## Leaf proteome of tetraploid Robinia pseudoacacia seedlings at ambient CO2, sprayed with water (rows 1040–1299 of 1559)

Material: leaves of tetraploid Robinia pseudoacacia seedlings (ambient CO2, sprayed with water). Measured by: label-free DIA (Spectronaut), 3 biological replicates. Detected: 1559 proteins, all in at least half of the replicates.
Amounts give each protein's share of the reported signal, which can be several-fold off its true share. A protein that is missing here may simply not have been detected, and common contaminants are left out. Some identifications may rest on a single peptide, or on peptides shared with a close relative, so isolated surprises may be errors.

| Rank | Gene or accession | Description | Organism | Amount (ppm) | Seen in |
| --- | --- | --- | --- | --- | --- |
| 1040 | I3S7M0 | Protein MEMO1 | Lotus japonicus | 56 | 3/3 |
| 1041 | I3SKI2 | Uncharacterized protein | Lotus japonicus | 56 | 3/3 |
| 1042 | I3S153 | xylose isomerase | Lotus japonicus | 56 | 3/3 |
| 1043 | I3T978 | NADH dehydrogenase [ubiquinone] 1 beta subcomplex subunit 2 | Lotus japonicus | 56 | 3/3 |
| 1044 | I3S2A8 | Plant basic secretory protein (BSP) family protein | Lotus japonicus | 56 | 3/3 |
| 1045 | nad1 | NADH-ubiquinone oxidoreductase chain 1 | Lotus japonicus | 56 | 3/3 |
| 1046 | I3SNU6 | Serine/threonine-protein phosphatase | Lotus japonicus | 56 | 3/3 |
| 1047 | I3S0L9 | NADH dehydrogenase [ubiquinone] 1 alpha subcomplex assembly factor 3 | Lotus japonicus | 56 | 3/3 |
| 1048 | I3S9K7 | ARD | Lotus japonicus | 56 | 3/3 |
| 1049 | I3S9F8 | Uncharacterized protein | Lotus japonicus | 56 | 3/3 |
| 1050 | I3T7H5 | Phosphotransferase | Lotus japonicus | 55 | 3/3 |
| 1051 | I3S0W8 | GDT1 family protein | Lotus japonicus | 55 | 3/3 |
| 1052 | I3ST49 | 3-deoxy-8-phosphooctulonate synthase | Lotus japonicus | 55 | 3/3 |
| 1053 | I3SJX4 | UBC core domain-containing protein | Lotus japonicus | 55 | 3/3 |
| 1054 | I3SIK6 | Longin domain-containing protein | Lotus japonicus | 55 | 3/3 |
| 1055 | I3SLY3 | Serine/threonine-protein phosphatase | Lotus japonicus | 55 | 3/3 |
| 1056 | I3S6V4 | Target of rapamycin complex subunit LST8 | Lotus japonicus | 55 | 3/3 |
| 1057 | I3SJR3 | CTLH domain-containing protein | Lotus japonicus | 55 | 3/3 |
| 1058 | Q1T6Z6 | MFS domain-containing protein | Lotus japonicus | 55 | 3/3 |
| 1059 | accD | Acetyl-coenzyme A carboxylase carboxyl transferase subunit beta, chloroplastic | Robinia pseudoacacia | 55 | 3/3 |
| 1060 | I3STL5 | Ubiquitin receptor RAD23 | Lotus japonicus | 54 | 3/3 |
| 1061 | I3SG38 | carotenoid 9,10-dioxygenase | Lotus japonicus | 54 | 3/3 |
| 1062 | I3S8G1 | Usp domain-containing protein | Lotus japonicus | 54 | 3/3 |
| 1063 | I3RZJ6 | Epimerase domain-containing protein | Lotus japonicus | 54 | 3/3 |
| 1064 | I3T3A4 | Peroxidase | Lotus japonicus | 54 | 3/3 |
| 1065 | I3T2Y5 | Thiolase C-terminal domain-containing protein | Lotus japonicus | 54 | 3/3 |
| 1066 | I3T6R9 | Thioredoxin domain-containing protein | Lotus japonicus | 54 | 3/3 |
| 1067 | I3TAP9 | Abhydrolase_2 domain-containing protein | Lotus japonicus | 53 | 3/3 |
| 1068 | I3S3B1 | Pre-mRNA-processing factor 19 | Lotus japonicus | 53 | 3/3 |
| 1069 | I3SAM7 | Amidase domain-containing protein | Lotus japonicus | 53 | 3/3 |
| 1070 | I3SH56 | Uncharacterized protein | Lotus japonicus | 53 | 3/3 |
| 1071 | I3SPY8 | CAP-Gly domain-containing protein | Lotus japonicus | 53 | 3/3 |
| 1072 | I3SMU2 | Fe2OG dioxygenase domain-containing protein | Lotus japonicus | 53 | 3/3 |
| 1073 | I3T573 | Serine/threonine-protein phosphatase | Lotus japonicus | 53 | 3/3 |
| 1074 | I3SK82 | Thylakoid lumenal protein TL20.3, chloroplastic | Lotus japonicus | 53 | 3/3 |
| 1075 | I3SYP3 | Uncharacterized protein | Lotus japonicus | 52 | 3/3 |
| 1076 | I3S074 | L-ascorbate oxidase homolog | Lotus japonicus | 52 | 3/3 |
| 1077 | I3RZI5 | Proteasome assembly chaperone 2 | Lotus japonicus | 52 | 3/3 |
| 1078 | I3T8Y7 | MSP domain-containing protein | Lotus japonicus | 52 | 3/3 |
| 1079 | I3SGU0 | ADH_zinc_N domain-containing protein | Lotus japonicus | 52 | 3/3 |
| 1080 | I3S6K7 | Pribosyltran domain-containing protein | Lotus japonicus | 52 | 3/3 |
| 1081 | I3T3I0 | Peptidase C14 caspase domain-containing protein | Lotus japonicus | 52 | 3/3 |
| 1082 | I3S869 | Longin domain-containing protein | Lotus japonicus | 51 | 3/3 |
| 1083 | I3SI88 | 60S ribosomal protein L13 | Lotus japonicus | 51 | 3/3 |
| 1084 | I3S3B2 | Uncharacterized protein | Lotus japonicus | 51 | 3/3 |
| 1085 | RAC1 | Rac-like GTP-binding protein RAC1 | Lotus japonicus | 51 | 3/3 |
| 1086 | I3T644 | Thioredoxin domain-containing protein | Lotus japonicus | 50 | 3/3 |
| 1087 | I3S1S5 | Uncharacterized protein | Lotus japonicus | 50 | 3/3 |
| 1088 | I3S4C1 | SUI1 domain-containing protein | Lotus japonicus | 50 | 3/3 |
| 1089 | I3SXY8 | ESCRT-II complex subunit VPS25 | Lotus japonicus | 50 | 3/3 |
| 1090 | I3SZ76 | Ribosomal protein L34Ae | Lotus japonicus | 50 | 3/3 |
| 1091 | ndhF | NAD(P)H-quinone oxidoreductase subunit 5, chloroplastic | Robinia pseudoacacia | 50 | 3/3 |
| 1092 | A0A023ULC2 | Sieve element occlusion by forisomes 1 | Lotus japonicus | 50 | 3/3 |
| 1093 | I3SVG7 | 3-hydroxyisobutyryl-CoA hydrolase | Lotus japonicus | 50 | 3/3 |
| 1094 | I3SEI5 | Mg-protoporphyrin IX chelatase | Lotus japonicus | 50 | 3/3 |
| 1095 | I3S5I7 | Tryptophan synthase | Lotus japonicus | 49 | 3/3 |
| 1096 | A0A291NHM8 | TT8 | Lotus sessilifolius | 49 | 3/3 |
| 1097 | I3SGR0 | Uncharacterized protein | Lotus japonicus | 49 | 3/3 |
| 1098 | I3TAE4 | Uncharacterized protein | Lotus japonicus | 49 | 3/3 |
| 1099 | I3SYQ6 | Hydroxymethylglutaryl-CoA lyase | Lotus japonicus | 49 | 3/3 |
| 1100 | HO1 | Heme oxygenase 1, chloroplastic | Lotus japonicus | 49 | 3/3 |
| 1101 | I3S011 | ADH_zinc_N domain-containing protein | Lotus japonicus | 49 | 3/3 |
| 1102 | I3SDN8 | Vacuolar protein sorting-associated protein 29 | Lotus japonicus | 49 | 3/3 |
| 1103 | I3STQ7 | Beta_elim_lyase domain-containing protein | Lotus japonicus | 49 | 3/3 |
| 1104 | I3S4Q4 | H(+)-exporting diphosphatase | Lotus japonicus | 49 | 3/3 |
| 1105 | rps2 | 30S ribosomal protein S2, chloroplastic | Robinia pseudoacacia | 49 | 3/3 |
| 1106 | I3SFA9 | DUF3700 domain-containing protein | Lotus japonicus | 48 | 3/3 |
| 1107 | I3S2R2 | Uncharacterized protein | Lotus japonicus | 48 | 3/3 |
| 1108 | I3SK85 | Glutathione peroxidase | Lotus japonicus | 48 | 3/3 |
| 1109 | I3SPQ8 | AMP-binding domain-containing protein | Lotus japonicus | 48 | 2/3 |
| 1110 | Q6XPU3 | Glutathione synthetase | Lotus japonicus | 48 | 3/3 |
| 1111 | I3SFQ3 | ORM1-like protein 3 | Lotus japonicus | 48 | 3/3 |
| 1112 | I3SM54 | Peroxin-14 | Lotus japonicus | 48 | 3/3 |
| 1113 | I3S905 | glutathione transferase | Lotus japonicus | 48 | 3/3 |
| 1114 | I3T4M4 | SRP54-type proteins GTP-binding domain-containing protein | Lotus japonicus | 47 | 3/3 |
| 1115 | rps18 | Small ribosomal subunit protein bS18c | Lotus japonicus | 47 | 3/3 |
| 1116 | I3SWA4 | Uncharacterized protein | Lotus japonicus | 47 | 3/3 |
| 1117 | I3SKM1 | NADH:ubiquinone reductase (non-electrogenic) | Lotus japonicus | 47 | 3/3 |
| 1118 | I3S124 | FAD_binding_3 domain-containing protein | Lotus japonicus | 47 | 3/3 |
| 1119 | I3S2S9 | 14_3_3 domain-containing protein | Lotus japonicus | 47 | 3/3 |
| 1120 | I3SJW0 | Glycylpeptide N-tetradecanoyltransferase | Lotus japonicus | 47 | 3/3 |
| 1121 | I3SGE2 | tRNA-binding domain-containing protein | Lotus japonicus | 46 | 3/3 |
| 1122 | I3SG06 | MHD domain-containing protein | Lotus japonicus | 46 | 3/3 |
| 1123 | I3S8P1 | CTP_transf_like domain-containing protein | Lotus japonicus | 46 | 3/3 |
| 1124 | I3SJK0 | NAD-dependent epimerase/dehydratase domain-containing protein | Lotus japonicus | 46 | 3/3 |
| 1125 | ADH1 | Alcohol dehydrogenase | Acmispon dendroideus | 46 | 3/3 |
| 1126 | I3S3L6 | Adenine phosphoribosyltransferase | Lotus japonicus | 46 | 3/3 |
| 1127 | I3S8A6 | Trafficking protein particle complex subunit | Lotus japonicus | 46 | 3/3 |
| 1128 | I3T086 | Orotate phosphoribosyltransferase | Lotus japonicus | 46 | 3/3 |
| 1129 | I3SGM4 | Alba domain-containing protein | Lotus japonicus | 46 | 3/3 |
| 1130 | I3SNB9 | Uncharacterized protein | Lotus japonicus | 46 | 3/3 |
| 1131 | I3T794 | Folate gamma-glutamyl hydrolase | Lotus japonicus | 45 | 3/3 |
| 1132 | I3S4G1 | Gamma-glutamyl transferase | Lotus japonicus | 45 | 3/3 |
| 1133 | I3SVB2 | PHB domain-containing protein | Lotus japonicus | 45 | 3/3 |
| 1134 | I3S2E8 | Trigger_N domain-containing protein | Lotus japonicus | 45 | 3/3 |
| 1135 | I3SDI4 | DUF1995 domain-containing protein | Lotus japonicus | 45 | 3/3 |
| 1136 | I3T9L1 | Uncharacterized protein | Lotus japonicus | 45 | 3/3 |
| 1137 | I3TA97 | SWIB domain-containing protein | Lotus japonicus | 45 | 3/3 |
| 1138 | I3TAT1 | MIR domain-containing protein | Lotus japonicus | 45 | 3/3 |
| 1139 | I3SXY1 | Annexin | Lotus japonicus | 45 | 3/3 |
| 1140 | I3SW86 | Ras-related protein RABA1f | Lotus japonicus | 45 | 3/3 |
| 1141 | I3S7A4 | GH16 domain-containing protein | Lotus japonicus | 45 | 3/3 |
| 1142 | I3S392 | Beta-amylase | Lotus japonicus | 44 | 3/3 |
| 1143 | I3T1Y7 | M20_dimer domain-containing protein | Lotus japonicus | 44 | 3/3 |
| 1144 | I3T4G7 | Uncharacterized protein | Lotus japonicus | 44 | 3/3 |
| 1145 | I3TAS9 | Light regulated Lir1 | Lotus japonicus | 44 | 3/3 |
| 1146 | I3SFL2 | NADH dehydrogenase [ubiquinone] 1 alpha subcomplex subunit 1 | Lotus japonicus | 44 | 3/3 |
| 1147 | I3T3J4 | C-CAP/cofactor C-like domain-containing protein | Lotus japonicus | 44 | 3/3 |
| 1148 | I3SNU3 | Uncharacterized protein | Lotus japonicus | 44 | 3/3 |
| 1149 | I3T5L1 | SOUL heme-binding protein | Lotus japonicus | 44 | 3/3 |
| 1150 | I3S6Z8 | ATP-dependent Clp protease proteolytic subunit | Lotus japonicus | 44 | 3/3 |
| 1151 | I3SCH0 | Pectate_lyase_3 domain-containing protein | Lotus japonicus | 44 | 3/3 |
| 1152 | Fen1 | 2-isopropylmalate synthase | Lotus japonicus | 44 | 3/3 |
| 1153 | I3SN01 | 30S ribosomal protein 3, chloroplastic | Lotus japonicus | 43 | 3/3 |
| 1154 | I3SRL8 | PAP_fibrillin domain-containing protein | Lotus japonicus | 43 | 3/3 |
| 1155 | A0A6H0EHV0 | Ribosomal protein S19 | Sesbania grandiflora | 43 | 3/3 |
| 1156 | I3S8C4 | RNA ligase/cyclic nucleotide phosphodiesterase | Lotus japonicus | 43 | 3/3 |
| 1157 | Q40207 | RAB1Y | Lotus japonicus | 43 | 3/3 |
| 1158 | I3SFH5 | PIFI-like Ig-like domain-containing protein | Lotus japonicus | 43 | 3/3 |
| 1159 | I3T4H5 | NTP_transferase domain-containing protein | Lotus japonicus | 43 | 3/3 |
| 1160 | I3S7R4 | C2 domain-containing protein | Lotus japonicus | 43 | 3/3 |
| 1161 | I3SQQ9 | Orotidine 5'-phosphate decarboxylase | Lotus japonicus | 42 | 3/3 |
| 1162 | I3RZV2 | Thioredoxin domain-containing protein | Lotus japonicus | 42 | 3/3 |
| 1163 | I3T8Z1 | Uncharacterized protein | Lotus japonicus | 42 | 3/3 |
| 1164 | I3S2W3 | acetyl-CoA C-acyltransferase | Lotus japonicus | 42 | 3/3 |
| 1165 | I3SDH8 | eIF2B_5 domain-containing protein | Lotus japonicus | 42 | 3/3 |
| 1166 | I3SSW1 | Uncharacterized protein | Lotus japonicus | 42 | 3/3 |
| 1167 | I3SIZ1 | GDSL esterase/lipase | Lotus japonicus | 42 | 3/3 |
| 1168 | I3SE09 | glutathione transferase | Lotus japonicus | 42 | 3/3 |
| 1169 | I3SAW7 | Ribosomal protein L15 | Lotus japonicus | 42 | 3/3 |
| 1170 | I3S8E5 | Procollagen-proline 4-dioxygenase | Lotus japonicus | 42 | 3/3 |
| 1171 | I3SUL5 | Pollen Ole e 1 allergen and extensin family protein | Lotus japonicus | 42 | 3/3 |
| 1172 | I3TAT5 | AB hydrolase-1 domain-containing protein | Lotus japonicus | 41 | 3/3 |
| 1173 | I3S501 | MPN domain-containing protein | Lotus japonicus | 41 | 3/3 |
| 1174 | I3SF17 | Xylulose kinase | Lotus japonicus | 41 | 3/3 |
| 1175 | I3S1Y6 | GOLD domain-containing protein | Lotus japonicus | 41 | 3/3 |
| 1176 | I3S8T5 | SLL1 protein | Lotus japonicus | 41 | 3/3 |
| 1177 | I3RZJ8 | GOLD domain-containing protein | Lotus japonicus | 41 | 3/3 |
| 1178 | I3S7S7 | 20 kDa chaperonin, chloroplastic | Lotus japonicus | 41 | 3/3 |
| 1179 | I3SEW0 | GATA-N domain-containing protein | Lotus japonicus | 41 | 3/3 |
| 1180 | I3SD35 | zf-CHCC domain-containing protein | Lotus japonicus | 40 | 3/3 |
| 1181 | I3T6T2 | Fe2OG dioxygenase domain-containing protein | Lotus japonicus | 40 | 3/3 |
| 1182 | I3T6L5 | Plug_translocon domain-containing protein | Lotus japonicus | 40 | 3/3 |
| 1183 | I3S498 | Ubiquitin-fold modifier-conjugating enzyme 1 | Lotus japonicus | 39 | 3/3 |
| 1184 | I3T113 | ML domain-containing protein | Lotus japonicus | 39 | 3/3 |
| 1185 | I3T708 | Peroxidase | Lotus japonicus | 39 | 3/3 |
| 1186 | I3SXF8 | Protein SPIRAL1-like 1 | Lotus japonicus | 39 | 3/3 |
| 1187 | I3T168 | Uncharacterized protein | Lotus japonicus | 39 | 3/3 |
| 1188 | I3T5R8 | Sm-like protein LSM2 | Lotus japonicus | 39 | 3/3 |
| 1189 | I3SAY8 | Thioredoxin domain-containing protein | Lotus japonicus | 39 | 3/3 |
| 1190 | rps11 | 30S ribosomal protein S11, chloroplastic | Robinia pseudoacacia | 39 | 3/3 |
| 1191 | LjSYP71 | SNARE protein | Lotus japonicus | 38 | 3/3 |
| 1192 | I3SF42 | Uncharacterized protein | Lotus japonicus | 38 | 3/3 |
| 1193 | I3S0L6 | Methylenetetrahydrofolate reductase (NAD(P)H) | Lotus japonicus | 38 | 3/3 |
| 1194 | I3SHN1 | Uncharacterized protein | Lotus japonicus | 38 | 3/3 |
| 1195 | I3T879 | WD_REPEATS_REGION domain-containing protein | Lotus japonicus | 38 | 3/3 |
| 1196 | I3SY72 | CAAD domain-containing protein | Lotus japonicus | 38 | 3/3 |
| 1197 | Q53VM4 | Non-specific serine/threonine protein kinase | Lotus japonicus | 38 | 3/3 |
| 1198 | I3S7S4 | Uncharacterized protein | Lotus japonicus | 38 | 3/3 |
| 1199 | I3SBB2 | AAA+ ATPase domain-containing protein | Lotus japonicus | 38 | 3/3 |
| 1200 | I3SE91 | BolA protein | Lotus japonicus | 38 | 3/3 |
| 1201 | I3SDY0 | t-SNARE coiled-coil homology domain-containing protein | Lotus japonicus | 38 | 3/3 |
| 1202 | I3SA50 | HMA domain-containing protein | Lotus japonicus | 38 | 3/3 |
| 1203 | I3S2Y1 | Uncharacterized protein | Lotus japonicus | 38 | 3/3 |
| 1204 | I3T383 | Fe2OG dioxygenase domain-containing protein | Lotus japonicus | 38 | 3/3 |
| 1205 | I3SJK6 | Receptor-interacting protein | Lotus japonicus | 38 | 3/3 |
| 1206 | I3SY35 | COP9 signalosome complex subunit 8 | Lotus japonicus | 37 | 3/3 |
| 1207 | I3SVY9 | Uncharacterized protein | Lotus japonicus | 37 | 3/3 |
| 1208 | I3T7A4 | SEO_C domain-containing protein | Lotus japonicus | 37 | 3/3 |
| 1209 | I3SLZ2 | Sucrose synthase | Lotus japonicus | 37 | 3/3 |
| 1210 | I3S326 | Large ribosomal subunit protein bL27c | Lotus japonicus | 37 | 3/3 |
| 1211 | I3S6N6 | RPOL4c domain-containing protein | Lotus japonicus | 37 | 3/3 |
| 1212 | I3SB13 | Pyrrolidone-carboxylate peptidase | Lotus japonicus | 37 | 3/3 |
| 1213 | I3T1A8 | Gfo/Idh/MocA-like oxidoreductase N-terminal domain-containing protein | Lotus japonicus | 37 | 3/3 |
| 1214 | I3S9P5 | Cysteine desulfurase | Lotus japonicus | 37 | 3/3 |
| 1215 | I3SU68 | K Homology domain-containing protein | Lotus japonicus | 37 | 3/3 |
| 1216 | A0A3G1A3B4 | Ribulose bisphosphate carboxylase large chain | Lotus arinagensis | 37 | 2/3 |
| 1217 | I3SRH1 | WD_REPEATS_REGION domain-containing protein | Lotus japonicus | 37 | 3/3 |
| 1218 | I3ST14 | S-(hydroxymethyl)glutathione dehydrogenase | Lotus japonicus | 37 | 3/3 |
| 1219 | I3T9R7 | PCI domain-containing protein | Lotus japonicus | 37 | 3/3 |
| 1220 | I3T8K1 | Protein transport protein Sec61 subunit beta | Lotus japonicus | 36 | 3/3 |
| 1221 | I3T5W5 | MORF/ORRM1/DAG-like MORF domain-containing protein | Lotus japonicus | 36 | 3/3 |
| 1222 | I3S6N3 | Uncharacterized protein | Lotus japonicus | 36 | 3/3 |
| 1223 | I3S6Y0 | 60S ribosomal protein L44 | Lotus japonicus | 36 | 3/3 |
| 1224 | I3SF98 | PUA domain-containing protein | Lotus japonicus | 36 | 3/3 |
| 1225 | I3SFH7 | Secondary thiamine-phosphate synthase enzyme | Lotus japonicus | 36 | 3/3 |
| 1226 | I3STI1 | DUF3700 domain-containing protein | Lotus japonicus | 36 | 3/3 |
| 1227 | I3T9H0 | GED domain-containing protein | Lotus japonicus | 36 | 3/3 |
| 1228 | I3SQK0 | Bet_v_1 domain-containing protein | Lotus japonicus | 36 | 3/3 |
| 1229 | I3SFR5 | Electron transfer flavoprotein subunit alpha | Lotus japonicus | 36 | 3/3 |
| 1230 | Q4PZD4 | Acyl-[acyl-carrier-protein] desaturase | Lotus japonicus | 36 | 3/3 |
| 1231 | I3S8V4 | Protein-serine/threonine kinase | Lotus japonicus | 36 | 3/3 |
| 1232 | I3T123 | Uridine/cytidine kinase | Lotus japonicus | 36 | 3/3 |
| 1233 | I3S3C7 | Glycosyltransferase | Lotus japonicus | 36 | 3/3 |
| 1234 | nad5 | NADH-ubiquinone oxidoreductase chain 5 | Lotus japonicus | 36 | 3/3 |
| 1235 | I3SD85 | Calreticulin | Lotus japonicus | 35 | 3/3 |
| 1236 | I3SSU7 | UDP-glucose 4-epimerase | Lotus japonicus | 35 | 3/3 |
| 1237 | I3S4U4 | Signal peptidase I | Lotus japonicus | 35 | 3/3 |
| 1238 | DGD2 | Digalactosyldiacylglycerol synthase 2, chloroplastic | Lotus japonicus | 35 | 3/3 |
| 1239 | I3SQP7 | PlsC domain-containing protein | Lotus japonicus | 35 | 3/3 |
| 1240 | I3SES4 | GHMP_kinases_C domain-containing protein | Lotus japonicus | 35 | 2/3 |
| 1241 | I3S7N1 | AB hydrolase-1 domain-containing protein | Lotus japonicus | 35 | 3/3 |
| 1242 | I3T1K5 | Uncharacterized protein | Lotus japonicus | 34 | 3/3 |
| 1243 | I3ST57 | Protein kinase domain-containing protein | Lotus japonicus | 34 | 3/3 |
| 1244 | I3SM26 | Aldose 1-epimerase | Lotus japonicus | 34 | 3/3 |
| 1245 | I3SUM3 | RRM domain-containing protein | Lotus japonicus | 34 | 3/3 |
| 1246 | I3T1M8 | Uncoupling protein | Lotus japonicus | 34 | 3/3 |
| 1247 | I3SM39 | Calnexin | Lotus japonicus | 34 | 3/3 |
| 1248 | I3STL4 | Transmembrane protein | Lotus japonicus | 34 | 3/3 |
| 1249 | I3SBP6 | Riboflavin kinase | Lotus japonicus | 34 | 3/3 |
| 1250 | I3T956 | Uncharacterized protein | Lotus japonicus | 34 | 3/3 |
| 1251 | I3SLC8 | Expansin-like A2 | Lotus japonicus | 34 | 3/3 |
| 1252 | I3S5N5 | Glyco_hydro_18 domain-containing protein | Lotus japonicus | 34 | 3/3 |
| 1253 | I3SK86 | RRM domain-containing protein | Lotus japonicus | 34 | 3/3 |
| 1254 | I3SPY6 | GST N-terminal domain-containing protein | Lotus japonicus | 33 | 3/3 |
| 1255 | ha2 | P-type H+-ATPase | Sesbania rostrata | 33 | 3/3 |
| 1256 | I3SK02 | Pyruvate kinase | Lotus japonicus | 33 | 3/3 |
| 1257 | I3SNS8 | Secretory carrier-associated membrane protein | Lotus japonicus | 33 | 3/3 |
| 1258 | I3SIJ1 | Peroxidase | Lotus japonicus | 33 | 3/3 |
| 1259 | I3SHS0 | Uncharacterized protein | Lotus japonicus | 33 | 3/3 |
| 1260 | I3SGF1 | GYF_2 domain-containing protein | Lotus japonicus | 33 | 3/3 |
| 1261 | I3SW85 | DUF3598 domain-containing protein | Lotus japonicus | 33 | 3/3 |
| 1262 | GS1 | Glutamine synthetase | Securigera parviflora | 32 | 3/3 |
| 1263 | I3SL77 | DUF3067 domain-containing protein | Lotus japonicus | 32 | 3/3 |
| 1264 | I3S552 | DUF1995 domain-containing protein | Lotus japonicus | 32 | 3/3 |
| 1265 | I3S7Z8 | NAD-dependent epimerase/dehydratase domain-containing protein | Lotus japonicus | 32 | 3/3 |
| 1266 | Q93X90 | Acetyl-CoA carboxylase | Lotus corniculatus | 32 | 3/3 |
| 1267 | I3S0A1 | Gnk2-homologous domain-containing protein | Lotus japonicus | 32 | 3/3 |
| 1268 | I3S2S4 | PK_Tyr_Ser-Thr domain-containing protein | Lotus japonicus | 32 | 3/3 |
| 1269 | I3SYB2 | RIN4 pathogenic type III effector avirulence factor Avr cleavage site domain-containing protein | Lotus japonicus | 32 | 3/3 |
| 1270 | I3SP75 | Uncharacterized protein | Lotus japonicus | 32 | 3/3 |
| 1271 | I3TAK4 | TatD related DNase | Lotus japonicus | 32 | 3/3 |
| 1272 | I3SY34 | Cytochrome c domain-containing protein | Lotus japonicus | 32 | 3/3 |
| 1273 | I3RZV7 | NIF system FeS cluster assembly NifU C-terminal domain-containing protein | Lotus japonicus | 32 | 3/3 |
| 1274 | I3T6Q1 | Peptidase A1 domain-containing protein | Lotus japonicus | 31 | 3/3 |
| 1275 | I3SCQ6 | Tubulin beta chain | Lotus japonicus | 31 | 3/3 |
| 1276 | I3T472 | DUF89 domain-containing protein | Lotus japonicus | 31 | 3/3 |
| 1277 | I3S3N5 | MHD domain-containing protein | Lotus japonicus | 31 | 3/3 |
| 1278 | ycf4 | Photosystem I assembly protein Ycf4 | Robinia pseudoacacia | 31 | 3/3 |
| 1279 | I3SNP6 | Uncharacterized protein | Lotus japonicus | 31 | 3/3 |
| 1280 | I3SDD7 | Defective in cullin neddylation protein | Lotus japonicus | 31 | 3/3 |
| 1281 | I3SYF6 | Uncharacterized protein | Lotus japonicus | 31 | 3/3 |
| 1282 | I3SYX9 | Aminotran_1_2 domain-containing protein | Lotus japonicus | 30 | 3/3 |
| 1283 | rpoA | DNA-directed RNA polymerase subunit alpha | Robinia pseudoacacia | 30 | 3/3 |
| 1284 | I3T6F9 | 40S ribosomal protein S30 | Lotus japonicus | 30 | 3/3 |
| 1285 | I3RZN3 | Inositol-1-monophosphatase | Lotus japonicus | 30 | 3/3 |
| 1286 | nir | Ferredoxin-nitrite reductase | Lotus japonicus | 30 | 3/3 |
| 1287 | I3S4D0 | 40S ribosomal protein S29 | Lotus japonicus | 30 | 3/3 |
| 1288 | I3S2M8 | MSP domain-containing protein | Lotus japonicus | 30 | 3/3 |
| 1289 | I3SCA3 | Translation machinery-associated protein 22 | Lotus japonicus | 30 | 3/3 |
| 1290 | I3S7X8 | ER membrane protein complex subunit 3 | Lotus japonicus | 29 | 3/3 |
| 1291 | I3SYY0 | Inositol oxygenase | Lotus japonicus | 29 | 3/3 |
| 1292 | I3T569 | DNA repair RAD52-like protein 1, mitochondrial | Lotus japonicus | 29 | 3/3 |
| 1293 | I3SHJ5 | Nicotinate phosphoribosyltransferase | Lotus japonicus | 29 | 3/3 |
| 1294 | I3T138 | PKS_ER domain-containing protein | Lotus japonicus | 29 | 3/3 |
| 1295 | I3SK97 | Ubiquitin carboxyl-terminal hydrolase 14 | Lotus japonicus | 29 | 3/3 |
| 1296 | I3S7G1 | Glycine cleavage system H protein | Lotus japonicus | 29 | 3/3 |
| 1297 | I3T7J1 | RAB5A | Lotus japonicus | 29 | 3/3 |
| 1298 | I3S197 | DIOX_N domain-containing protein | Lotus japonicus | 29 | 3/3 |
| 1299 | I3SP65 | D-aminoacyl-tRNA deacylase | Lotus japonicus | 29 | 3/3 |